Title: Miga2 (Mitoguardin 2), Rattus norvegicus

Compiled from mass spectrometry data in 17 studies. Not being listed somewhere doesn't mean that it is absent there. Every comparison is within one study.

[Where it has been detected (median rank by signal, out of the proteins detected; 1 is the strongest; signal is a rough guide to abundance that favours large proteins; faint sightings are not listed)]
spinal cord [#2400 of 6700 (2 studies, 1800 to 3100)]
cerebellar white matter [#2500 of 4900 (1 study)]
neurointermediate lobe of pituitary [#3100 of 7000 (1 study)]
cerebellum molecular layer [#2600 of 5100 (1 study)]
hippocampus [#3500 of 8000 (3 studies, 2500 to 3800)]
kidney tubules [#3100 of 5900 (1 study)]
heart [#3300 of 6400 (3 studies, 2900 to 3400)]
frontal cortex [#3600 of 6700 (1 study)]
atrial cardiomyocytes [#2900 of 4400 (1 study)]
cultured neuronal cells [#3600 of 6300 (1 study)]
kidney [#4100 of 7600 (2 studies, 3900 to 4400)]
left ventricle [#3600 of 5400 (1 study)]
INS-1E cells [#6700 of 10000 (1 study)]

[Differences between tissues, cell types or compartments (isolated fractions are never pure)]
Rattus norvegicus; tubules vs glomeruli, after ex vivo perifusion: 4.1× higher (n=3)